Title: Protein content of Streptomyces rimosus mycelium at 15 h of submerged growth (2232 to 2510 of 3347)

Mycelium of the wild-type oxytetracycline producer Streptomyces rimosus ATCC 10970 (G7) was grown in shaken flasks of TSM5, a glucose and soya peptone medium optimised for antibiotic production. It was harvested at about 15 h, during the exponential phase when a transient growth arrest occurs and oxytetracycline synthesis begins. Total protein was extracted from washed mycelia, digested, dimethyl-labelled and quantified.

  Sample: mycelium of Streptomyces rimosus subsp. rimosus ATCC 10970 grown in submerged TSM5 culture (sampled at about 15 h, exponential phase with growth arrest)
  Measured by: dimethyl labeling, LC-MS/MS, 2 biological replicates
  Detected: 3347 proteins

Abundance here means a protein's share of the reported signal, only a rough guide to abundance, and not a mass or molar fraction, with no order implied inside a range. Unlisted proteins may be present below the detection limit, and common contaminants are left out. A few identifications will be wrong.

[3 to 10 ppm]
id	protein
amaP	alkaline shock response membrane anchor protein AmaP
corA	magnesium/cobalt transporter CorA
CP048261.1_prot_1932	TerD family protein
CP048261.1_prot_5311	hypothetical protein
CP048261.1_prot_5980	monooxygenase
CP048261.1_prot_QST78850.1_89	methyltransferase domain-containing protein
CP048261.1_prot_QST78879.1_119	TetR/AcrR family transcriptional regulator
CP048261.1_prot_QST78902.1_150	inositol monophosphatase family protein
CP048261.1_prot_QST78907.1_155	SDR family NAD(P)-dependent oxidoreductase
CP048261.1_prot_QST78949.1_208	SpoIIE family protein phosphatase
CP048261.1_prot_QST78966.1_227	dimodular nonribosomal peptide synthase
CP048261.1_prot_QST78988.1_253	SDR family oxidoreductase
CP048261.1_prot_QST79014.1_283	DUF3662 domain-containing protein
CP048261.1_prot_QST79128.1_428	FadR family transcriptional regulator
CP048261.1_prot_QST79251.1_573	non-ribosomal peptide synthetase
CP048261.1_prot_QST79270.1_594	TetR/AcrR family transcriptional regulator
CP048261.1_prot_QST79297.1_623	threonine/serine dehydratase
CP048261.1_prot_QST79315.1_643	acyl-CoA dehydrogenase
CP048261.1_prot_QST79381.1_723	NAD-dependent epimerase/dehydratase family protein
CP048261.1_prot_QST79406.1_752	TetR family transcriptional regulator
CP048261.1_prot_QST79438.1_786	exonuclease SbcCD subunit D
CP048261.1_prot_QST79445.1_794	DinB family protein
CP048261.1_prot_QST79475.1_832	GNAT family N-acetyltransferase
CP048261.1_prot_QST79482.1_841	hypothetical protein
CP048261.1_prot_QST79529.1_893	gamma carbonic anhydrase family protein
CP048261.1_prot_QST79553.1_924	hypothetical protein
CP048261.1_prot_QST79567.1_939	pyridoxamine 5-phosphate oxidase
CP048261.1_prot_QST79577.1_949	TetR/AcrR family transcriptional regulator
CP048261.1_prot_QST79647.1_1035	aminotransferase class IV family protein
CP048261.1_prot_QST79657.1_1046	MerR family transcriptional regulator
CP048261.1_prot_QST79659.1_1050	DUF881 domain-containing protein
CP048261.1_prot_QST79666.1_1057	glycosyl hydrolase
CP048261.1_prot_QST79681.1_1072	SDR family oxidoreductase
CP048261.1_prot_QST79696.1_1090	biotin-dependent carboxyltransferase family protein
CP048261.1_prot_QST79763.1_1165	TetR family transcriptional regulator
CP048261.1_prot_QST79767.1_1170	SARP family transcriptional regulator
CP048261.1_prot_QST79807.1_1226	TetR/AcrR family transcriptional regulator
CP048261.1_prot_QST79809.1_1228	DUF4865 family protein
CP048261.1_prot_QST79822.1_1246	ROK family protein
CP048261.1_prot_QST79877.1_1306	amino acid permease
CP048261.1_prot_QST79936.1_1372	LemA family protein
CP048261.1_prot_QST79939.1_1377	elongation factor G-like protein EF-G2
CP048261.1_prot_QST79949.1_1388	SsgA family sporulation/cell division regulator
CP048261.1_prot_QST79953.1_1392	GNAT family N-acetyltransferase
CP048261.1_prot_QST79960.1_1400	protein kinase
CP048261.1_prot_QST79966.1_1406	GNAT family N-acetyltransferase
CP048261.1_prot_QST80003.1_1449	beta-ketoacyl-ACP synthase II
CP048261.1_prot_QST80019.1_1467	PLP-dependent aminotransferase family protein
CP048261.1_prot_QST80044.1_1495	gamma-glutamyl-gamma-aminobutyrate hydrolase family protein
CP048261.1_prot_QST80099.1_1556	SCO1664 family protein
CP048261.1_prot_QST80136.1_1600	FAD-binding dehydrogenase
CP048261.1_prot_QST80140.1_1604	glucose 1-dehydrogenase
CP048261.1_prot_QST80182.1_1657	AAA family ATPase
CP048261.1_prot_QST80184.1_1659	glyoxalase/bleomycin resistance/dioxygenase family protein
CP048261.1_prot_QST80259.1_1750	sterol-binding protein
CP048261.1_prot_QST80263.1_1755	siderophore-interacting protein
CP048261.1_prot_QST80266.1_1758	aspartate aminotransferase family protein
CP048261.1_prot_QST80329.1_1826	cobalamin biosynthesis protein
CP048261.1_prot_QST80381.1_1889	ArsR family transcriptional regulator
CP048261.1_prot_QST80432.1_1951	PAC2 family protein
CP048261.1_prot_QST80511.1_2041	ABC transporter permease
CP048261.1_prot_QST80616.1_2160	DUF2156 domain-containing protein
CP048261.1_prot_QST80638.1_2185	RDD family protein
CP048261.1_prot_QST80682.1_2243	TetR/AcrR family transcriptional regulator
CP048261.1_prot_QST80690.1_2251	AfsR/SARP family transcriptional regulator
CP048261.1_prot_QST80710.1_2277	TetR/AcrR family transcriptional regulator
CP048261.1_prot_QST80857.1_2443	ATP-binding cassette domain-containing protein
CP048261.1_prot_QST80889.1_2479	N-acetyltransferase
CP048261.1_prot_QST80895.1_2485	MarR family transcriptional regulator
CP048261.1_prot_QST80904.1_2496	iron ABC transporter permease
CP048261.1_prot_QST80942.1_2544	DUF4097 domain-containing protein
CP048261.1_prot_QST80989.1_2605	hemerythrin domain-containing protein
CP048261.1_prot_QST81012.1_2633	GNAT family N-acetyltransferase
CP048261.1_prot_QST81068.1_2700	hypothetical protein
CP048261.1_prot_QST81082.1_2718	LCP family protein
CP048261.1_prot_QST81146.1_2792	mechanosensitive ion channel family protein
CP048261.1_prot_QST81166.1_2816	phosphatase
CP048261.1_prot_QST81199.1_2859	TIM barrel protein
CP048261.1_prot_QST81204.1_2865	Gfo/Idh/MocA family oxidoreductase
CP048261.1_prot_QST81214.1_2876	MarR family transcriptional regulator
CP048261.1_prot_QST81266.1_2938	LLM class flavin-dependent oxidoreductase
CP048261.1_prot_QST81270.1_2942	amidase
CP048261.1_prot_QST81271.1_2943	DUF3830 family protein
CP048261.1_prot_QST81284.1_2958	glycoside hydrolase family 6 protein
CP048261.1_prot_QST81307.1_2987	DUF1707 domain-containing protein
CP048261.1_prot_QST81335.1_3020	isochorismatase family protein
CP048261.1_prot_QST81340.1_3025	RDD family protein
CP048261.1_prot_QST81345.1_3030	FAD-binding protein
CP048261.1_prot_QST81358.1_3045	dehydrogenase
CP048261.1_prot_QST81359.1_3046	beta-N-acetylhexosaminidase
CP048261.1_prot_QST81410.1_3101	DJ-1/PfpI family protein
CP048261.1_prot_QST81422.1_3118	DUF4350 domain-containing protein
CP048261.1_prot_QST81429.1_3125	PTS transporter subunit EIIA
CP048261.1_prot_QST81485.1_3190	diaminopimelate decarboxylase
CP048261.1_prot_QST81496.1_3204	SGNH/GDSL hydrolase family protein
CP048261.1_prot_QST81523.1_3233	hypothetical protein
CP048261.1_prot_QST81533.1_3245	SUKH-3 domain containing protein
CP048261.1_prot_QST81542.1_3255	acyl-CoA desaturase
CP048261.1_prot_QST81574.1_3288	beta-lactamase family protein
CP048261.1_prot_QST81604.1_3325	sugar ABC transporter substrate-binding protein
CP048261.1_prot_QST81607.1_3329	hypothetical protein
CP048261.1_prot_QST81631.1_3360	PTS transporter subunit EIIA
CP048261.1_prot_QST81657.1_3390	SulP family inorganic anion transporter
CP048261.1_prot_QST81686.1_3425	hypothetical protein
CP048261.1_prot_QST81812.1_3567	VOC family protein
CP048261.1_prot_QST81925.1_3694	adenosine deaminase
CP048261.1_prot_QST81993.1_3772	GNAT family N-acetyltransferase
CP048261.1_prot_QST82178.1_3997	tetratricopeptide repeat protein
CP048261.1_prot_QST82212.1_4033	cobalt-precorrin-5B (C(1))-methyltransferase
CP048261.1_prot_QST82280.1_4109	Lrp/AsnC family transcriptional regulator
CP048261.1_prot_QST82281.1_4110	TetR/AcrR family transcriptional regulator
CP048261.1_prot_QST82336.1_4173	hypothetical protein
CP048261.1_prot_QST82346.1_4183	DUF2029 domain-containing protein
CP048261.1_prot_QST82405.1_4254	ABC transporter permease subunit
CP048261.1_prot_QST82504.1_4368	helix-turn-helix domain-containing protein
CP048261.1_prot_QST82523.1_4388	winged helix-turn-helix transcriptional regulator
CP048261.1_prot_QST82557.1_4432	LacI family transcriptional regulator
CP048261.1_prot_QST82561.1_4436	histidine phosphatase family protein
CP048261.1_prot_QST82585.1_4464	hypothetical protein
CP048261.1_prot_QST82624.1_4512	TetR family transcriptional regulator
CP048261.1_prot_QST82636.1_4524	hypothetical protein
CP048261.1_prot_QST82769.1_4675	TetR/AcrR family transcriptional regulator
CP048261.1_prot_QST82774.1_4680	hypothetical protein
CP048261.1_prot_QST82784.1_4693	hypothetical protein
CP048261.1_prot_QST82814.1_4725	GNAT family N-acetyltransferase
CP048261.1_prot_QST82854.1_4769	DUF4287 domain-containing protein
CP048261.1_prot_QST82921.1_4844	copper homeostasis protein CutC
CP048261.1_prot_QST82930.1_4856	HAD hydrolase-like protein
CP048261.1_prot_QST83061.1_5008	ABC transporter substrate-binding protein
CP048261.1_prot_QST83098.1_5054	family 20 glycosylhydrolase
CP048261.1_prot_QST83109.1_5065	FadR family transcriptional regulator
CP048261.1_prot_QST83113.1_5070	nuclear transport factor 2 family protein
CP048261.1_prot_QST83123.1_5083	ABC transporter permease
CP048261.1_prot_QST83125.1_5085	cytidine deaminase
CP048261.1_prot_QST83176.1_5145	TetR/AcrR family transcriptional regulator
CP048261.1_prot_QST83192.1_5163	NADP-dependent oxidoreductase
CP048261.1_prot_QST83228.1_5209	AI-2E family transporter
CP048261.1_prot_QST83253.1_5237	amino acid permease
CP048261.1_prot_QST83263.1_5247	alpha/beta hydrolase
CP048261.1_prot_QST83367.1_5365	molybdenum cofactor biosynthesis protein MoaE
CP048261.1_prot_QST83373.1_5372	transcriptional repressor
CP048261.1_prot_QST83393.1_5394	GNAT family N-acetyltransferase
CP048261.1_prot_QST83398.1_5400	extracellular solute-binding protein
CP048261.1_prot_QST83451.1_5463	short chain dehydrogenase
CP048261.1_prot_QST83503.1_5528	hypothetical protein
CP048261.1_prot_QST83536.1_5564	hypothetical protein
CP048261.1_prot_QST83541.1_5570	ATP-binding cassette domain-containing protein
CP048261.1_prot_QST83548.1_5578	response regulator transcription factor
CP048261.1_prot_QST83579.1_5611	DUF3618 domain-containing protein
CP048261.1_prot_QST83690.1_5739	Uma2 family endonuclease
CP048261.1_prot_QST83705.1_5756	DUF742 domain-containing protein
CP048261.1_prot_QST83760.1_5816	P-II family nitrogen regulator
CP048261.1_prot_QST83801.1_5866	glycerophosphodiester phosphodiesterase
CP048261.1_prot_QST83822.1_5889	ATP-binding protein
CP048261.1_prot_QST83824.1_5891	PucR family transcriptional regulator
CP048261.1_prot_QST83858.1_5930	hypothetical protein
CP048261.1_prot_QST83885.1_5958	CinA family protein
CP048261.1_prot_QST83904.1_5982	amino acid ABC transporter permease
CP048261.1_prot_QST83957.1_6041	GTP-binding protein
CP048261.1_prot_QST83965.1_6052	thymidine kinase
CP048261.1_prot_QST83984.1_6073	GNAT family N-acetyltransferase
CP048261.1_prot_QST83986.1_6076	sensor histidine kinase KdpD
CP048261.1_prot_QST84032.1_6140	iron-containing redox enzyme family protein
CP048261.1_prot_QST84037.1_6145	ABC transporter ATP-binding protein
CP048261.1_prot_QST84051.1_6160	SDR family oxidoreductase
CP048261.1_prot_QST84072.1_6181	Crp/Fnr family transcriptional regulator
CP048261.1_prot_QST84111.1_6229	hypothetical protein
CP048261.1_prot_QST84132.1_6252	enoyl-CoA hydratase/isomerase family protein
CP048261.1_prot_QST84205.1_6344	AfsR/SARP family transcriptional regulator
CP048261.1_prot_QST84206.1_6345	3-5 exonuclease
CP048261.1_prot_QST84238.1_6384	GNAT family N-acetyltransferase
CP048261.1_prot_QST84250.1_6398	helix-turn-helix domain-containing protein
CP048261.1_prot_QST84279.1_6434	ATP-binding protein
CP048261.1_prot_QST84312.1_6471	transcriptional regulator
CP048261.1_prot_QST84337.1_6500	alkene reductase
CP048261.1_prot_QST84373.1_6541	Rrf2 family transcriptional regulator
CP048261.1_prot_QST84390.1_6559	acyltransferase
CP048261.1_prot_QST84393.1_6562	NAD(P)-dependent alcohol dehydrogenase
CP048261.1_prot_QST84425.1_6597	protein meaA
CP048261.1_prot_QST84451.1_6625	bleomycin resistance family protein
CP048261.1_prot_QST84479.1_6659	glucose 1-dehydrogenase
CP048261.1_prot_QST84483.1_6665	helix-turn-helix transcriptional regulator
CP048261.1_prot_QST84557.1_6759	acyl-CoA synthase
CP048261.1_prot_QST84559.1_6761	glucose 1-dehydrogenase
CP048261.1_prot_QST84588.1_6794	MarR family transcriptional regulator
CP048261.1_prot_QST84598.1_6807	SDR family oxidoreductase
CP048261.1_prot_QST84615.1_6830	endonuclease V
CP048261.1_prot_QST84644.1_6861	DJ-1/PfpI family protein
CP048261.1_prot_QST84702.1_6937	glutamine synthetase
CP048261.1_prot_QST84707.1_6942	M81 family metallopeptidase
CP048261.1_prot_QST84717.1_6954	DUF1990 domain-containing protein
CP048261.1_prot_QST84767.1_7009	hypothetical protein
CP048261.1_prot_QST84817.1_7062	cytochrome P450
CP048261.1_prot_QST84849.1_7105	DUF2236 domain-containing protein
CP048261.1_prot_QST84900.1_7172	DNA polymerase domain-containing protein
CP048261.1_prot_QST85161.1_7522	methyltransferase
CP048261.1_prot_QST85206.1_7572	META domain-containing protein
CP048261.1_prot_QST85237.1_7608	SpoIIE family protein phosphatase
CP048261.1_prot_QST85280.1_7658	thioesterase
CP048261.1_prot_QST85318.1_7706	universal stress protein
CP048261.1_prot_QST85337.1_7731	SDR family oxidoreductase
CP048261.1_prot_QST85347.1_7742	MerR family transcriptional regulator
CP048261.1_prot_QST85386.1_7789	glycerophosphodiester phosphodiesterase
CP048261.1_prot_QST85433.1_7854	TetR/AcrR family transcriptional regulator
CP048261.1_prot_QST85494.1_7924	hypothetical protein
CP048261.1_prot_QST85563.1_8012	nucleotidyltransferase
CP048261.1_prot_QST85564.1_8013	SLATT domain-containing protein
CP048261.1_prot_QST85577.1_113	hypothetical protein
CP048261.1_prot_QST85595.1_288	non-ribosomal peptide synthetase
CP048261.1_prot_QST85611.1_415	AAA family ATPase
CP048261.1_prot_QST85649.1_819	CBS domain-containing protein
CP048261.1_prot_QST85654.1_868	CoA-binding protein
CP048261.1_prot_QST85694.1_1210	glutamate racemase
CP048261.1_prot_QST85700.1_1229	phosphotriesterase
CP048261.1_prot_QST85770.1_1794	hypothetical protein
CP048261.1_prot_QST85785.1_1936	methylated-DNA--
CP048261.1_prot_QST85788.1_1948	tetratricopeptide repeat protein
CP048261.1_prot_QST85812.1_2156	hypothetical protein
CP048261.1_prot_QST85819.1_2196	Gfo/Idh/MocA family oxidoreductase
CP048261.1_prot_QST85844.1_2417	SDR family oxidoreductase
CP048261.1_prot_QST85905.1_2837	TetR/AcrR family transcriptional regulator
CP048261.1_prot_QST85954.1_3297	MerR family transcriptional regulator
CP048261.1_prot_QST85967.1_3362	DeoR/GlpR transcriptional regulator
CP048261.1_prot_QST85969.1_3382	NAD-dependent epimerase/dehydratase family protein
CP048261.1_prot_QST86002.1_3706	NADH-quinone oxidoreductase subunit M
CP048261.1_prot_QST86007.1_3760	esterase family protein
CP048261.1_prot_QST86015.1_3799	glucose 1-dehydrogenase
CP048261.1_prot_QST86033.1_3940	hypothetical protein
CP048261.1_prot_QST86055.1_4123	hypothetical protein
CP048261.1_prot_QST86066.1_4237	GAF domain-containing protein
CP048261.1_prot_QST86074.1_4328	MOSC domain-containing protein
CP048261.1_prot_QST86105.1_4633	DUF4232 domain-containing protein
CP048261.1_prot_QST86164.1_5140	DUF2786 domain-containing protein
CP048261.1_prot_QST86178.1_5253	ATP-binding protein
CP048261.1_prot_QST86185.1_5315	hypothetical protein
CP048261.1_prot_QST86204.1_5482	spermidine synthase
CP048261.1_prot_QST86205.1_5485	Uma2 family endonuclease
CP048261.1_prot_QST86207.1_5488	cytochrome P450
CP048261.1_prot_QST86208.1_5494	ATP-binding protein
CP048261.1_prot_QST86217.1_5569	ABC transporter permease subunit
CP048261.1_prot_QST86315.1_6359	HAD-IIIA family hydrolase
CP048261.1_prot_QST86331.1_6482	YfcC family protein
CP048261.1_prot_QST86363.1_6734	amino acid permease
CP048261.1_prot_QST86386.1_6919	transketolase
CP048261.1_prot_QST86387.1_6920	transketolase
CP048261.1_prot_QST86418.1_7163	FUSC family protein
CP048262.1_prot_QST86537.1_5	transcriptional regulator
CP048262.1_prot_QST86543.1_13	hypothetical protein
CP048262.1_prot_QST86545.1_15	hypothetical protein
CP048262.1_prot_QST86562.1_39	hypothetical protein
CP048262.1_prot_QST86583.1_65	hypothetical protein
CP048262.1_prot_QST86588.1_72	hypothetical protein
CP048262.1_prot_QST86618.1_113	HD domain-containing protein
CP048262.1_prot_QST86674.1_178	hypothetical protein
CP048262.1_prot_QST86723.1_235	hypothetical protein
cpt	chloramphenicol phosphotransferase CPT
crgA	cell division protein CrgA
cydB	cytochrome d ubiquinol oxidase subunit II
dgoD	galactonate dehydratase
dnaB	replicative DNA helicase
fdhD	formate dehydrogenase accessory sulfurtransferase FdhD
glgB	1,4-alpha-glucan branching enzyme
holA	DNA polymerase III subunit delta
iolC	5-dehydro-2-deoxygluconokinase
lnt	apolipoprotein N-acyltransferase
mmsB	3-hydroxyisobutyrate dehydrogenase
mrdA	penicillin-binding protein 2
nrfD	polysulfide reductase NrfD
nuoL	NADH-quinone oxidoreductase subunit L
pcp	pyroglutamyl-peptidase I
pfkB	1-phosphofructokinase
pflA	pyruvate formate lyase-activating protein
proP	glycine betaine/L-proline transporter ProP
pxpB	5-oxoprolinase subunit PxpB
recF	DNA replication/repair protein RecF
smc	chromosome segregation protein SMC
xylB	xylulokinase
yaaA	peroxide stress protein YaaA
yvcK	uridine diphosphate-N-acetylglucosamine-binding protein YvcK